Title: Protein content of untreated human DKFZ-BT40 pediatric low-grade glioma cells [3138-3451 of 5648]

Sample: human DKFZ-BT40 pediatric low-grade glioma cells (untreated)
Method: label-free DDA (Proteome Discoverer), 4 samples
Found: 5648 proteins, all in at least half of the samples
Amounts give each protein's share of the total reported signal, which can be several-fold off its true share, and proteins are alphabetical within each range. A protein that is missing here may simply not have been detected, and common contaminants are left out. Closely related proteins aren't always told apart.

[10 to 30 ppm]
ABRAXAS2 BRISC complex subunit Abraxas 2
ACADS Short-chain specific acyl-CoA dehydrogenase, mitochondrial
ACOT8 Acyl-coenzyme A thioesterase 8
ACTR1B Beta-centractin
AFG2B ATPase family gene 2 protein homolog B
AKAP17A A-kinase anchor protein 17A
AKT1S1 Proline-rich AKT1 substrate 1
ARL6IP5 PRA1 family protein 3
ARMT1 Damage-control phosphatase ARMT1
ARPIN Arpin
BAHCC1 BAH and coiled-coil domain-containing protein 1
BET1 BET1 homolog
BNIP2 BCL2/adenovirus E1B 19 kDa protein-interacting protein 2
BTN3A1 Butyrophilin subfamily 3 member A1
CA12 Carbonic anhydrase 12
CETN2 Centrin-2
CHLSN Protein cholesin
CLCC1 Chloride channel CLIC-like protein 1
CNN1 Calponin-1
COA4 Cytochrome c oxidase assembly factor 4 homolog, mitochondrial
COL22A1 Collagen alpha-1(XXII) chain
CPSF4 Cleavage and polyadenylation specificity factor subunit 4
CWC15 Spliceosome-associated protein CWC15 homolog
CWC27 Spliceosome-associated protein CWC27 homolog
DDX28 Probable ATP-dependent RNA helicase DDX28
DGLUCY D-glutamate cyclase, mitochondrial
DHRS3 Short-chain dehydrogenase/reductase 3
DUS3L tRNA-dihydrouridine(47) synthase [NAD(P)(+)]-like
ECSIT Evolutionarily conserved signaling intermediate in Toll pathway, mitochondrial
EHBP1 EH domain-binding protein 1
EPB41L1 Band 4.1-like protein 1
EPHA4 Ephrin type-A receptor 4
EXOC2 Exocyst complex component 2
FAM91A1 Protein FAM91A1
FRG1 Protein FRG1
GABPA GA-binding protein alpha chain
GALE UDP-glucose 4-epimerase
GGT5 Glutathione hydrolase 5 proenzyme
GLB1L2 Beta-galactosidase-1-like protein 2
GMPPA Mannose-1-phosphate guanylyltransferase regulatory subunit alpha
GON7 EKC/KEOPS complex subunit GON7
GPX4 Phospholipid hydroperoxide glutathione peroxidase GPX4
GUSB Beta-glucuronidase
HEXIM1 Protein HEXIM1
HIGD2A HIG1 domain family member 2A, mitochondrial
IFIT2 Interferon-induced protein with tetratricopeptide repeats 2
IFT25 Intraflagellar transport protein 25 homolog
IRAK1 Interleukin-1 receptor-associated kinase 1
ISOC1 Isochorismatase domain-containing protein 1
ISY1 Pre-mRNA-splicing factor ISY1 homolog
LEMD2 LEM domain-containing protein 2
LRRC40 Leucine-rich repeat-containing protein 40
LTBP4 Latent-transforming growth factor beta-binding protein 4
LUC7L Putative RNA-binding protein Luc7-like 1
MAP1A Microtubule-associated protein 1A
MARK3 MAP/microtubule affinity-regulating kinase 3
MFN1 Mitofusin-1
MFN2 Mitofusin-2
MRPL18 Large ribosomal subunit protein uL18m
MRPL28 Large ribosomal subunit protein bL28m
MRPS10 Small ribosomal subunit protein uS10m
MRPS11 Small ribosomal subunit protein uS11m
MRPS17 Small ribosomal subunit protein uS17m
MRPS24 Small ribosomal subunit protein uS3m
MRPS25 Small ribosomal subunit protein mS25
MRPS5 Small ribosomal subunit protein uS5m
MT-ATP6 ATP synthase F(0) complex subunit a
MVB12A Multivesicular body subunit 12A
MYO5A Unconventional myosin-Va
NAA25 N-alpha-acetyltransferase 25, NatB auxiliary subunit
NAF1 H/ACA ribonucleoprotein complex non-core subunit NAF1
NCAPH Condensin complex subunit 2
NCBP3 Nuclear cap-binding protein subunit 3
NCOR1 Nuclear receptor corepressor 1
NHERF1 Na(+)/H(+) exchange regulatory cofactor NHE-RF1
NOL10 Nucleolar protein 10
NQO2 Ribosyldihydronicotinamide dehydrogenase [quinone]
NSA2 Ribosome biogenesis protein NSA2 homolog
NUDT19 Acyl-coenzyme A diphosphatase NUDT19
PARVB Beta-parvin
PCCB Propionyl-CoA carboxylase beta chain, mitochondrial
PCSK1 Neuroendocrine convertase 1
PDF Peptide deformylase, mitochondrial
PFKFB3 6-phosphofructo-2-kinase/fructose-2,6-bisphosphatase 3
PHF21A PHD finger protein 21A
PI4KA Phosphatidylinositol 4-kinase alpha
PLPBP Pyridoxal phosphate homeostasis protein
POLD3 DNA polymerase delta subunit 3
POLE3 DNA polymerase epsilon subunit 3
PPP4R1 Serine/threonine-protein phosphatase 4 regulatory subunit 1
PRPH Peripherin
PRPS1 Ribose-phosphate pyrophosphokinase 1
PTGS1 Prostaglandin G/H synthase 1
PTPRG Receptor-type tyrosine-protein phosphatase gamma
PTPRS Receptor-type tyrosine-protein phosphatase S
PYM1 Partner of Y14 and mago
RAB11FIP5 Rab11 family-interacting protein 5
RBFOX2 RNA binding protein fox-1 homolog 2
RBM33 RNA-binding protein 33
RHBDF1 Inactive rhomboid protein 1
RIPK2 Receptor-interacting serine/threonine-protein kinase 2
RRAGC Ras-related GTP-binding protein C
RSPRY1 RING finger and SPRY domain-containing protein 1
SDF2 Stromal cell-derived factor 2
SETD2 Histone-lysine N-methyltransferase SETD2
SIRT5 NAD-dependent protein deacylase sirtuin-5, mitochondrial
SLAIN2 SLAIN motif-containing protein 2
SLC35F6 Solute carrier family 35 member F6
SLC39A14 Metal cation symporter ZIP14
SLC39A7 Zinc transporter SLC39A7
SLU7 Pre-mRNA-splicing factor SLU7
SMARCD1 SWI/SNF-related matrix-associated actin-dependent regulator of chromatin subfamily D member 1
SPCS2 Signal peptidase complex subunit 2
SSR3 Translocon-associated protein subunit gamma
STAT2 Signal transducer and activator of transcription 2
STIM1 Stromal interaction molecule 1
STRN4 Striatin-4
SYNJ2BP Synaptojanin-2-binding protein
TASOR2 Protein TASOR 2
TBC1D13 TBC1 domain family member 13
TEX2 Testis-expressed protein 2
TFCP2 Alpha-globin transcription factor CP2
TFIP11 Tuftelin-interacting protein 11
THG1L Probable tRNA(His) guanylyltransferase
TMEM126A Transmembrane protein 126A
TNFRSF10B Tumor necrosis factor receptor superfamily member 10B
TNFSF9 Tumor necrosis factor ligand superfamily member 9
TOE1 Target of EGR1 protein 1
TOM1 Target of Myb1 membrane trafficking protein
TOX4 TOX high mobility group box family member 4
TRIM22 E3 ubiquitin-protein ligase TRIM22
TRMT2A tRNA (uracil-5-)-methyltransferase homolog A
TTC9C Tetratricopeptide repeat protein 9C
TTN Titin
TYMS Thymidylate synthase
UBE2C Ubiquitin-conjugating enzyme E2 C
UBE2V2 Ubiquitin-conjugating enzyme E2 variant 2
UBE3C Ubiquitin-protein ligase E3C
UCHL3 Ubiquitin carboxyl-terminal hydrolase isozyme L3
UCK2 Uridine-cytidine kinase 2
UNC119B Protein unc-119 homolog B
URI1 Unconventional prefoldin RPB5 interactor 1
VPS72 Vacuolar protein sorting-associated protein 72 homolog
WDR4 tRNA (guanine-N(7)-)-methyltransferase non-catalytic subunit WDR4
WDR55 WD repeat-containing protein 55
ZNF574 Zinc finger protein 574
ZZEF1 Zinc finger ZZ-type and EF-hand domain-containing protein 1

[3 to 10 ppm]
ABCF3 ATP-binding cassette sub-family F member 3
ABI2 Abl interactor 2
ABL2 Tyrosine-protein kinase ABL2
ABTB3 Ankyrin repeat- and BTB/POZ domain-containing protein 3
ADAMTS4 A disintegrin and metalloproteinase with thrombospondin motifs 4
AGPAT5 1-acyl-sn-glycerol-3-phosphate acyltransferase epsilon
ALG5 Dolichyl-phosphate beta-glucosyltransferase
ASAH1 Acid ceramidase
ATP12A Potassium-transporting ATPase alpha chain 2
BMP1 Bone morphogenetic protein 1
BMP2K BMP-2-inducible protein kinase
BRCC3 Lys-63-specific deubiquitinase BRCC36
BRK1 Protein BRICK1
BROX BRO1 domain-containing protein BROX
BUD13 BUD13 homolog
CAB39 Calcium-binding protein 39
CAV2 Caveolin-2
CCDC9 Coiled-coil domain-containing protein 9
CD40 Tumor necrosis factor receptor superfamily member 5
CHAF1B Chromatin assembly factor 1 subunit B
CHCHD4 Mitochondrial intermembrane space import and assembly protein 40
CHD3 Chromodomain-helicase-DNA-binding protein 3
CHI3L1 Chitinase-3-like protein 1
CHMP4A Charged multivesicular body protein 4a
CKB Creatine kinase B-type
CLGN Calmegin
CNOT9 CCR4-NOT transcription complex subunit 9
CROT Peroxisomal carnitine O-octanoyltransferase
CSTF2T Cleavage stimulation factor subunit 2 tau variant
CTNNAL1 Alpha-catulin
CYP1B1 Cytochrome P450 1B1
DDR2 Discoidin domain-containing receptor 2
DDX19B ATP-dependent RNA helicase DDX19B
DGKA Diacylglycerol kinase alpha
DHRS7B Dehydrogenase/reductase SDR family member 7B
DIMT1 Dimethyladenosine transferase
DNAJB12 DnaJ homolog subfamily B member 12
DOCK1 Dedicator of cytokinesis protein 1
DOCK10 Dedicator of cytokinesis protein 10
DPY19L1 Protein C-mannosyl-transferase DPY19L1
DUSP12 Dual specificity protein phosphatase 12
EFEMP2 EGF-containing fibulin-like extracellular matrix protein 2
ELOVL5 Very long chain fatty acid elongase 5
EMC10 ER membrane protein complex subunit 10
ERAL1 GTPase Era, mitochondrial
ERCC2 General transcription and DNA repair factor IIH helicase subunit XPD
EXOC7 Exocyst complex component 7
EXOSC4 Exosome complex component RRP41
FAS Tumor necrosis factor receptor superfamily member 6
FNTA Protein farnesyltransferase/geranylgeranyltransferase type-1 subunit alpha
FRMD6 FERM domain-containing protein 6
GALNT5 Polypeptide N-acetylgalactosaminyltransferase 5
GMPR2 GMP reductase 2
GOLPH3 Golgi phosphoprotein 3
GRB10 Growth factor receptor-bound protein 10
GSK3A Glycogen synthase kinase-3 alpha
GSTM2 Glutathione S-transferase Mu 2
GSTT1 Glutathione S-transferase theta-1
HECTD1 E3 ubiquitin-protein ligase HECTD1
HIGD1A HIG1 domain family member 1A, mitochondrial
HSPBP1 Hsp70-binding protein 1
HTRA2 Serine protease HTRA2, mitochondrial
IRS1 Insulin receptor substrate 1
IVNS1ABP Influenza virus NS1A-binding protein
KANK1 KN motif and ankyrin repeat domain-containing protein 1
KDM2A Lysine-specific demethylase 2A
KRT19 Keratin, type I cytoskeletal 19
LEO1 RNA polymerase-associated protein LEO1
LLGL1 Lethal(2) giant larvae protein homolog 1
LRP10 Low-density lipoprotein receptor-related protein 10
LYPLAL1 Lysophospholipase-like protein 1
MAP3K7 Mitogen-activated protein kinase kinase kinase 7
MDN1 Midasin
MGAT1 Alpha-1,3-mannosyl-glycoprotein 2-beta-N-acetylglucosaminyltransferase
MGLL Monoglyceride lipase
MPC2 Mitochondrial pyruvate carrier 2
MPI Mannose-6-phosphate isomerase
MRPL20 Large ribosomal subunit protein bL20m
MRPL22 Large ribosomal subunit protein uL22m
MRPL40 Large ribosomal subunit protein mL40
MRPL42 Large ribosomal subunit protein mL42
MRPS9 Small ribosomal subunit protein uS9m
MSI2 RNA-binding protein Musashi homolog 2
MTIF2 Translation initiation factor IF-2, mitochondrial
NAA30 N-alpha-acetyltransferase 30
NADK2 NAD kinase 2, mitochondrial
NDUFB7 NADH dehydrogenase [ubiquinone] 1 beta subcomplex subunit 7
NDUFC2 NADH dehydrogenase [ubiquinone] 1 subunit C2
NEU1 Sialidase-1
NGDN Neuroguidin
NIPSNAP3A Protein NipSnap homolog 3A
NOB1 RNA-binding protein NOB1
NOPCHAP1 NOP protein chaperone 1
PACSIN3 Protein kinase C and casein kinase substrate in neurons protein 3
PANK4 4'-phosphopantetheine phosphatase
PDCD11 Protein RRP5 homolog
PDHX Pyruvate dehydrogenase protein X component, mitochondrial
PDLIM3 PDZ and LIM domain protein 3
PGP Glycerol-3-phosphate phosphatase
PHF14 PHD finger protein 14
PIGT GPI-anchor transamidase component PIGT
PIH1D1 PIH1 domain-containing protein 1
PITPNA Phosphatidylinositol transfer protein alpha isoform
PMVK Phosphomevalonate kinase
POGZ Pogo transposable element with ZNF domain
POLR1D DNA-directed RNA polymerases I and III subunit RPAC2
PPOX Protoporphyrinogen oxidase
PRDX2 Peroxiredoxin-2
PRKAB1 5'-AMP-activated protein kinase subunit beta-1
PSPH Phosphoserine phosphatase
PYCR3 Pyrroline-5-carboxylate reductase 3
R3HDM1 R3H domain-containing protein 1
RABGGTB Geranylgeranyl transferase type-2 subunit beta
RALGPS2 Ras-specific guanine nucleotide-releasing factor RalGPS2
RAP1A Ras-related protein Rap-1A
RASA3 Ras GTPase-activating protein 3
RBBP6 E3 ubiquitin-protein ligase RBBP6
RBM22 Pre-mRNA-splicing factor RBM22
RBM27 RNA-binding protein 27
RBPJ Recombining binding protein suppressor of hairless
RELCH RAB11-binding protein RELCH
RFLNB Refilin-B
RHOT1 Mitochondrial Rho GTPase 1
ROCK2 Rho-associated protein kinase 2
RPE Ribulose-phosphate 3-epimerase
SARS2 Serine--tRNA ligase, mitochondrial
SCFD2 Sec1 family domain-containing protein 2
SDC4 Syndecan-4
SELENOF Selenoprotein F
SLC35A4 SLC35A4 upstream open reading frame protein
SMAD2 Mothers against decapentaplegic homolog 2
SNX17 Sorting nexin-17
SPAG7 Sperm-associated antigen 7
SPART Spartin
SPIN1 Spindlin-1
SSU72 RNA polymerase II subunit A C-terminal domain phosphatase SSU72
STX10 Syntaxin-10
STX5 Syntaxin-5
STXBP5 Syntaxin-binding protein 5
SYNGR2 Synaptogyrin-2
TBCD Tubulin-specific chaperone D
TCF12 Transcription factor 12
THBS2 Thrombospondin-2
TIMM8B Mitochondrial import inner membrane translocase subunit Tim8 B
TMEM132A Transmembrane protein 132A
TMEM14C Transmembrane protein 14C
TMF1 TATA element modulatory factor
TMLHE Trimethyllysine dioxygenase, mitochondrial
TMX2 Thioredoxin-related transmembrane protein 2
TOLLIP Toll-interacting protein
TRAF1 TNF receptor-associated factor 1
TRAPPC2L Trafficking protein particle complex subunit 2-like protein
TRIOBP TRIO and F-actin-binding protein
TSC22D1 TSC22 domain family protein 1
TSC22D4 TSC22 domain family protein 4
TUBGCP2 Gamma-tubulin complex component 2
UBA5 Ubiquitin-like modifier-activating enzyme 5
UBA7 Ubiquitin-like modifier-activating enzyme 7
UBQLN4 Ubiquilin-4
UFSP2 Ufm1-specific protease 2
UQCR10 Cytochrome b-c1 complex subunit 9
VIRMA Protein virilizer homolog
VPS45 Vacuolar protein sorting-associated protein 45
WDR6 tRNA (34-2'-O)-methyltransferase regulator WDR6
YTHDC1 YTH domain-containing protein 1
ZMYM4 Zinc finger MYM-type protein 4
ZPR1 Zinc finger protein ZPR1